TG 16:0_18:1_18:3;O

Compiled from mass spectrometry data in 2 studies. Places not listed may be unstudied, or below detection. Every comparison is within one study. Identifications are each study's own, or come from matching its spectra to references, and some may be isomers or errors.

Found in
lung airways (Mus musculus); 1 study
liver (Mus musculus); 1 study
liver tumor (Mus musculus); 1 study

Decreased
microdissected lung airways of adult female BALB/c mice | house dust mite sensitization vs saline, filtered air | 4.1-fold (n=8)